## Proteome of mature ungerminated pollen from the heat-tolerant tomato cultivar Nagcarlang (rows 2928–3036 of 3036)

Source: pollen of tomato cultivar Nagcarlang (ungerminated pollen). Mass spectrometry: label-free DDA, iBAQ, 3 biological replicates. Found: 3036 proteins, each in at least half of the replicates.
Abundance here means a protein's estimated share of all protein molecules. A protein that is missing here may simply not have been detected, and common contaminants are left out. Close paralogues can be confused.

* Solyc11g017170.1.1 Phospholipid-transporting ATPase (AHRD V3.3 *** A0A328CWN8_9ASTE) (DM860_000526) from Cuscuta australis | 1.8 ppm
* Solyc11g071770.1.1 Elongation factor 2 (AHRD V3.3 *** A0A2I0X2S3_9ASPA) (MA16_Dca013405) from Dendrobium catenatum | 1.8 ppm
* Solyc07g049570.3.1 3-oxoacyl-[acyl-carrier-protein] synthase (AHRD V3.3 *** A0A2G2WHD0_CAPBA) (CQW23_13799) from Capsicum baccatum | 1.8 ppm
* Solyc07g065630.4.1 E3 ubiquitin-protein ligase UPL2 (AHRD V3.3 *** A0A2G3C2F6_CAPCH) (A0A2G3C2F6) | 1.7 ppm
* Solyc06g036580.4.1 U4/U6 small nuclear ribonucleoprotein Prp3 (AHRD V3.3 *** A0A1J3DZH5_NOCCA) (GA_TR1622_c0_g1_i1_g.4989) from Noccaea caerulescens | 1.7 ppm
* Solyc08g078660.3.1 Chaperone protein dnaJ 13 (AHRD V3.3 *** A0A1U8GDM7_CAPAN) (T459_00589) from Capsicum annuum | 1.7 ppm
* Solyc08g061090.3.1 Mitochondrial carrier protein (AHRD V3.3 *** A0A200PQF9_9MAGN) (BVC80_9089g35) from Macleaya cordata | 1.7 ppm
* Solyc08g008260.2.1 myosin heavy chain-like protein (AHRD V3.3 *-* AT5G41780.4) (Solyc08g008260.2.1myosinheavychain-likep) | 1.7 ppm
* Solyc01g080810.3.1 Isoleucine--tRNA ligase (AHRD V3.3 *** A0A1J3CFD6_NOCCA) (GA_TR3658_c0_g1_i1_g.12480) from Noccaea caerulescens | 1.7 ppm
* Solyc09g014780.3.1 Regulatory-associated protein of TOR.1 (Solyc09g014780.3.1Regulatory-associatedp) | 1.7 ppm
* Solyc06g005990.4.1 ATP-dependent RNA helicase SKI2 (AHRD V3.3 *** A0A2G3C566_CAPCH) (A0A2G3C566) | 1.7 ppm
* Solyc09g098590.4.1 Sucrose synthase (AHRD V3.3 *** E0Z1D1_SOLLC) (SUS4) from Solanum lycopersicum | 1.7 ppm
* Solyc07g006530.3.1 Adenylosuccinate lyase (AHRD V3.3 *** A0A2G2YZL5_CAPAN) (T459_18739) from Capsicum annuum | 1.7 ppm
* Solyc04g080140.4.1 alpha-1%2C6-mannosyl-glycoprotein 2-beta-N-acetylglucosaminyltransferase (AHRD V3.3 *** AT1G45150.1) (Solyc04g080140.4.1alpha-1%2C6-mannosyl-g) | 1.7 ppm
* Solyc09g091440.3.1 Histone deacetylase (AHRD V3.3 *** A0A1U8GVA3_CAPAN) (T459_07549) from Capsicum annuum | 1.7 ppm
* Solyc01g096870.5.1 Proline-tRNA ligase-like protein (AHRD V3.11 *** tr (L195_g010546) from Trifolium pratense | 1.7 ppm
* Solyc02g021650.3.1 UV damaged DNA binding protein 1 (Solyc02g021650.3.1UVdamagedDNAbindingpro) | 1.6 ppm
* Solyc01g057900.3.1 E3 ubiquitin-protein ligase UPL6 (AHRD V3.3 *** A0A2G3DDX0_CAPCH) (A0A2G3DDX0) | 1.6 ppm
* Solyc03g111570.4.1 callose synthase 10 (AHRD V3.3 *** A0A2I4E5T8_9ROSI) (LOC108986572) from Juglans regia | 1.6 ppm
* Solyc07g008400.3.1 MAP kinase kinase kinase 45 (Solyc07g008400.3.1MAPkinasekinasekinase4) | 1.6 ppm
* Solyc01g106330.3.1 Glutamyl-tRNA(Gln) amidotransferase subunit A (AHRD V3.3 *** A0A2U1LC75_ARTAN) (CTI12_AA504910) from Artemisia annua | 1.5 ppm
* Solyc06g042950.3.1 hypothetical protein (AHRD V3.3 *** AT3G12590.1) (Solyc06g042950.3.1hypotheticalprotein(AH) | 1.5 ppm
* Solyc08g077500.4.1 Pleckstrin homology domain (AHRD V3.3 *** A0A200QQL4_9MAGN) (BVC80_9019g29) from Macleaya cordata | 1.5 ppm
* Solyc06g075580.4.1 Kinesin (AHRD V3.3 *** A0A200R660_9MAGN) (BVC80_1835g654) from Macleaya cordata | 1.5 ppm
* Solyc04g076430.3.1 Geranylgeranyl transferase type-2 subunit alpha-like (AHRD V3.3 *** A0A2K3NW86_TRIPR) (L195_g003794) from Trifolium pratense | 1.5 ppm
* Solyc04g081280.3.1 5-3 exoribonuclease (AHRD V3.3 *** A0A2G2X1B3_CAPBA) (CQW23_11025) from Capsicum baccatum | 1.5 ppm
* Solyc02g092950.3.1 Microtubule-associated protein RP/EB family member 1C (AHRD V3.3 *** A0A2G2XGZ8_CAPBA) (CQW23_05215) from Capsicum baccatum | 1.4 ppm
* Solyc03g118420.4.1 NF-X1-type zinc finger protein NFX.1 (Solyc03g118420.4.1NF-X1-typezincfingerpr) | 1.4 ppm
* Solyc01g096500.3.1 Sphingoid long-chain bases kinase.1 (Solyc01g096500.3.1Sphingoidlong-chainbas) | 1.4 ppm
* Solyc08g077440.3.1 Lon protease homolog (AHRD V3.3 *** A0A2U1LET6_ARTAN) (CTI12_AA498830) from Artemisia annua | 1.4 ppm
* Solyc10g047050.2.1 Dynamin (AHRD V3.3 *** A0A200Q6U4_9MAGN) (BVC80_1637g3) from Macleaya cordata | 1.4 ppm
* Solyc04g007460.5.1 Phox/Bem1p (AHRD V3.11 *** tr (BVC80_9025g37) from Macleaya cordata | 1.4 ppm
* Solyc07g064060.3.1 WD-40 repeat containing protein (AHRD V3.3 *** A0A0K0XR28_TOBAC) (ATG18a) from Nicotiana tabacum | 1.4 ppm
* Solyc11g072400.3.1 Exonuclease V, chloroplastic (AHRD V3.3 *** A0A2G3BA87_CAPCH) (Solyc11g072400.3.1ExonucleaseV) | 1.3 ppm
* Solyc08g067420.4.1 DNAse I-like superfamily protein (AHRD V3.3 *-* A0A178UDZ2_ARATH) (CCR4F) from Arabidopsis thaliana | 1.3 ppm
* Solyc01g074010.5.1 Protein kinase domain (AHRD V3.11 *** tr (BVC80_8903g23) from Macleaya cordata | 1.3 ppm
* Solyc01g105560.3.1 GTP cyclohydrolase II/3,4-dihydroxy-2-butanone 4-phosphate synthase (Solyc01g105560.3.1GTPcyclohydrolaseII/3) | 1.3 ppm
* Solyc01g094830.4.1 G-type lectin S-receptor-like serine/threonine-protein kinase SD2-2 (AHRD V3.3 *** A0A2G3BSY6_CAPCH) (A0A2G3BSY6) | 1.3 ppm
* Solyc08g082530.4.1 ATP-dependent zinc metalloprotease FtsH (AHRD V3.3 *** A0A1J3D189_NOCCA) (GA_TR2324_c0_g1_i1_g.7631) from Noccaea caerulescens | 1.3 ppm
* Solyc08g080410.3.1 Plant ubx domain-containing protein 8 (AHRD V3.3 *** A0A1J6KG92_NICAT) (PUX8) from Nicotiana attenuata | 1.3 ppm
* Solyc06g071470.4.1 Peroxisomal membrane protein PEX14 (AHRD V3.3 *** A0A2G2ZCJ2_CAPAN) (T459_17768) from Capsicum annuum | 1.3 ppm
* Solyc05g015930.4.1 GYF-like protein (AHRD V3.3 *** A0A2U1P3D7_ARTAN) (CTI12_AA199720) from Artemisia annua | 1.2 ppm
* Solyc01g096110.3.1 Transducin family protein / WD-40 repeat family protein (AHRD V3.3 *** A0A2U1M7G0_ARTAN) (CTI12_AA405480) from Artemisia annua | 1.2 ppm
* Solyc04g081440.3.1 beta-fructofuranosidase (Solyc04g081440.3.1beta-fructofuranosidas) | 1.2 ppm
* Solyc02g062110.4.1 Vacuolar fusion protein CCZ1-like protein (AHRD V3.3 *** A0A1J3IFZ9_NOCCA) (MP_TR24062_c0_g1_i1_g.69992) from Noccaea caerulescens | 1.2 ppm
* Solyc01g067550.3.1 Zinc finger transcription factor 8 (Solyc01g067550.3.1Zincfingertranscriptio) | 1.2 ppm
* Solyc01g005540.5.1 Lysine--tRNA ligase (AHRD V3.11 *** tr (T459_21258) from Capsicum annuum | 1.2 ppm
* Solyc03g112080.1.1 Manganese-dependent ADP-ribose/CDP-alcohol diphosphatase (AHRD V3.3 *** A0A1U8FY22_CAPAN) (T459_09467) from Capsicum annuum | 1.2 ppm
* Solyc07g007440.1.1 RING/U-box superfamily protein (AHRD V3.3 *-* A0A2U1MSI1_ARTAN) (CTI12_AA345010) from Artemisia annua | 1.2 ppm
* Solyc06g069480.3.1 Helicase (AHRD V3.3 *** A0A200R859_9MAGN) (BVC80_8939g8) from Macleaya cordata | 1.1 ppm
* Solyc02g082840.3.1 Protein GRIP (AHRD V3.3 *** A0A1U8FMA7_CAPAN) (T459_06185) from Capsicum annuum | 1.1 ppm
* Solyc02g086500.3.1 Protein RS.1 (Solyc02g086500.3.1ProteinRS.1) | 1.1 ppm
* Solyc01g009280.4.1 Serine/threonine-protein phosphatase (AHRD V3.3 *** A0A2G2XPM1_CAPBA) (CQW23_01809) from Capsicum baccatum | 1.1 ppm
* Solyc09g074950.3.1 P-loop containing nucleoside triphosphate hydrolases superfamily protein (AHRD V3.3 *** A0A2U1N2C4_ARTAN) (CTI12_AA318260) from Artemisia annua | 1.1 ppm
* Solyc01g108940.3.1 Phox domain-containing protein (AHRD V3.11 *** tr (F4IJE1) from Arabidopsis thaliana | 1 ppm
* Solyc02g071590.3.1 Trehalose-6-phosphate synthase (AHRD V3.3 *** D7KVC5_ARALL) (ATTPS1) from Arabidopsis lyrata | 1 ppm
* Solyc04g077470.3.1 Cellulose synthase-like C4, glycosyltransferase family 2 (AHRD V3.3 *** A9TYJ5_PHYPA) (A9TYJ5) from Physcomitrium patens | 1 ppm
* Solyc07g007890.3.1 CCR4-NOT transcription complex subunit 10-like (AHRD V3.3 *** A0A2I4EMI0_9ROSI) (LOC108990927) from Juglans regia | 1 ppm
* Solyc01g104880.3.1 Phosphatidylserine decarboxylase proenzyme 2 (AHRD V3.3 *** A0A2G3AWK6_CAPCH) (A0A2G3AWK6) | 0.99 ppm
* Solyc01g056520.3.1 ARM repeat superfamily protein (AHRD V3.3 *** AT5G06120.9) (Solyc01g056520.3.1ARMrepeatsuperfamilypr) | 0.98 ppm
* Solyc01g107410.3.1 Pathogenesis-related homeodomain protein (AHRD V3.3 *-* PRH_PETCR) (Solyc01g107410.3.1Pathogenesis-relatedho) | 0.97 ppm
* Solyc05g050490.4.1 ATPase (AHRD V3.3 *-* A0A2G2WSP7_CAPBA) (CQW23_12419) from Capsicum baccatum | 0.95 ppm
* Solyc06g072340.3.1 Protein kinase domain (AHRD V3.3 *** A0A200R1G0_9MAGN) (BVC80_1547g9) from Macleaya cordata | 0.93 ppm
* Solyc07g008320.3.1 Calcium-transporting ATPase (AHRD V3.3 *** G3LY22_SOLLC) (G3LY22) from Solanum lycopersicum | 0.93 ppm
* Solyc11g040280.2.1 Sec14p-like phosphatidylinositol transfer family protein (AHRD V3.3 *** A0A1P8AYA0_ARATH) (At2g18180) from Arabidopsis thaliana | 0.92 ppm
* Solyc05g012130.5.1 Serine/threonine-protein kinase 4 (AHRD V3.11 *** tr (T459_27125) from Capsicum annuum | 0.91 ppm
* Solyc10g081620.2.1 Myosin-binding protein 7 (AHRD V3.3 *** A0A1U8FFJ8_CAPAN) (T459_26335) from Capsicum annuum | 0.9 ppm
* Solyc01g106770.4.1 Serine/threonine-protein kinase TOR (AHRD V3.3 *** A0A0K0XR78_TOBAC) (TOR) from Nicotiana tabacum | 0.9 ppm
* Solyc07g053980.3.1 Callose synthase 12 (AHRD V3.3 *** A0A1U8HBE5_CAPAN) (T459_20174) from Capsicum annuum | 0.89 ppm
* Solyc02g090760.4.1 hypothetical protein (AHRD V3.3 *-* AT3G50370.2) (Solyc02g090760.4.1hypotheticalprotein(AH) | 0.87 ppm
* Solyc01g095040.3.1 C-terminal binding protein AN (AHRD V3.3 *** A0A2G3BT74_CAPCH) (A0A2G3BT74) | 0.84 ppm
* Solyc03g043660.3.1 Protease Do-like 7 (AHRD V3.3 *** A0A2G2ZMM2_CAPAN) (T459_11683) from Capsicum annuum | 0.8 ppm
* Solyc06g064640.3.1 Alpha/beta-Hydrolases superfamily protein (AHRD V3.3 *** A0A2U1NX70_ARTAN) (CTI12_AA198520) from Artemisia annua | 0.79 ppm
* Solyc02g078220.1.1 DUF29.1 (Solyc02g078220.1.1DUF29.1) | 0.78 ppm
* Solyc02g091560.3.1 Serine hydroxymethyltransferase (AHRD V3.3 *** A0A2G3D8E3_CAPCH) (A0A2G3D8E3) | 0.78 ppm
* Solyc02g070030.4.1 Small RNA 2-O-methyltransferase-like (AHRD V3.3 *** A0A2S1CES1_PRUYE) (A0A2S1CES1) from Prunus yedoensis | 0.78 ppm
* Solyc04g005480.1.1 nodulin-related protein 1-like (AHRD V3.3 *** A0A2I4FXG1_9ROSI) (LOC109002882) from Juglans regia | 0.78 ppm
* Solyc00g500327.1.1 Protein Ycf2 (AHRD V3.3 *** A0A1Z1GA65_LITCN) (A0A1Z1GA65) from Litchi chinensis | 0.76 ppm
* Solyc06g054560.3.1 RNA helicase DEAH-box19 (Solyc06g054560.3.1RNAhelicaseDEAH-box19) | 0.75 ppm
* Solyc04g007370.3.1 Chaperone protein dnaJ 16 (AHRD V3.3 *** A0A2G2WSF3_CAPBA) (CQW23_12317) from Capsicum baccatum | 0.74 ppm
* Solyc06g082100.4.1 Helicase (AHRD V3.3 *** A0A200PRA7_9MAGN) (BVC80_9085g128) from Macleaya cordata | 0.71 ppm
* Solyc04g009060.4.1 CD2 antigen cytoplasmic tail-binding protein (AHRD V3.3 *** A0A2K3N4E5_TRIPR) (L195_g021133) from Trifolium pratense | 0.71 ppm
* Solyc02g081960.3.1 SWAP (Suppressor-of-White-APricot)/surp domain-containing protein (AHRD V3.3 *** F4HW92_ARATH) (At1g14640) from Arabidopsis thaliana | 0.7 ppm
* Solyc01g094880.3.1 Quinoprotein amine dehydrogenase, beta chain-like RIC1-like guanyl-nucleotide exchange factor (AHRD V3.3 *** F4K735_ARATH) (F4K735) from Arabidopsis thaliana | 0.67 ppm
* Solyc03g111390.4.1 kelch domain-containing protein 4 (AHRD V3.3 *** A0A2I4DLP8_9ROSI) (LOC108981386) from Juglans regia | 0.66 ppm
* Solyc03g046450.3.1 ARM repeat superfamily protein (AHRD V3.3 *** A0A2U1PEI4_ARTAN) (CTI12_AA160630) from Artemisia annua | 0.6 ppm
* Solyc01g068480.4.1 P-loop containing nucleoside triphosphate hydrolases superfamily protein (AHRD V3.3 *** A0A2U1P5L6_ARTAN) (CTI12_AA191890) from Artemisia annua | 0.58 ppm
* Solyc07g008880.3.1 Pre-mRNA-processing-splicing factor 8 (AHRD V3.3 *** A0A2G2Z1B3_CAPAN) (T459_19298) from Capsicum annuum | 0.57 ppm
* Solyc07g055130.4.1 MAP kinase kinase kinase 57 (Solyc07g055130.4.1MAPkinasekinasekinase5) | 0.55 ppm
* Solyc02g021470.4.1 cullin (Solyc02g021470.4.1cullin) | 0.54 ppm
* Solyc07g017430.3.1 Phosphoinositide phosphatase (AHRD V3.3 *** A0A2R6QUK5_ACTCH) (CEY00_Acc12919) from Actinidia chinensis | 0.54 ppm
* Solyc03g083590.3.1 Protein kinase domain (AHRD V3.3 *** A0A200RA50_9MAGN) (BVC80_9051g27) from Macleaya cordata | 0.52 ppm
* Solyc07g008450.3.1 ARM repeat superfamily protein (AHRD V3.3 *** A0A2U1QI07_ARTAN) (CTI12_AA027250) from Artemisia annua | 0.49 ppm
* Solyc12g099510.3.1 condensin-2 complex subunit D3 isoform .1 (Solyc12g099510.3.1condensin-2complexsubu) | 0.48 ppm
* Solyc11g066990.2.1 XS domain (AHRD V3.3 *-* A0A200PZP0_9MAGN) (BVC80_1651g126) from Macleaya cordata | 0.48 ppm
* Solyc03g098150.3.1 protein kinase 6 (Solyc03g098150.3.1proteinkinase6) | 0.47 ppm
* Solyc01g091020.3.1 Golgi SNAP receptor complex member.1 (Solyc01g091020.3.1GolgiSNAPreceptorcompl) | 0.42 ppm
* Solyc08g029130.3.1 Chromatin remodeling factor (AHRD V3.3 *** A0A178UZA8_ARATH) (PKR2) from Arabidopsis thaliana | 0.34 ppm
* Solyc09g005600.3.1 Transducin family protein / WD-40 repeat family protein (AHRD V3.3 *** F4K0R0_ARATH) (TMS) from Arabidopsis thaliana | 0.33 ppm
* Solyc01g090200.5.1 Glycine-tRNA ligase (AHRD V3.11 *** tr (CTI12_AA531530) from Artemisia annua | 0.32 ppm
* Solyc02g094610.1.1 ARM repeat superfamily protein (AHRD V3.3 *** F4HNZ9_ARATH) (At1g12930) from Arabidopsis thaliana | 0.27 ppm
* Solyc10g078180.3.1 cyclinT1_1 (Solyc10g078180.3.1cyclinT1_1) | 0.26 ppm
* Solyc02g078520.4.1 Mediator of rna polymerase ii transcription subunit 16 (AHRD V3.3 *** A0A1J6K1R5_NICAT) (MED16) from Nicotiana attenuata | 0.24 ppm
* Solyc02g090650.5.1Ran-bindingproteininth | 0.23 ppm
* Solyc02g091210.1.1 Eukaryotic translation initiation factor 5 (AHRD V3.3 *** A0A2G3D849_CAPCH) (A0A2G3D849) | 0.2 ppm
* Solyc03g123570.3.1 1-phosphatidylinositol-3-phosphate 5-kinase FAB1B (AHRD V3.3 *** A0A2G2WPE3_CAPBA) (CQW23_11300) from Capsicum baccatum | 0.19 ppm
* Solyc06g071120.3.1 Ubiquitin carboxyl-terminal hydrolase-related protein (AHRD V3.3 *** F4JCR3_ARATH) (At3g47910) from Arabidopsis thaliana | 0.19 ppm
* Solyc03g062650.3.1 thyroid adenoma-associated protein homolog (AHRD V3.3 *** A0A2I4H3K5_9ROSI) (LOC109013178) from Juglans regia | 0.19 ppm
* Solyc05g009020.4.1 Mitochondrial carrier protein (AHRD V3.3 *** A0A200Q134_9MAGN) (BVC80_8707g4) from Macleaya cordata | 0.15 ppm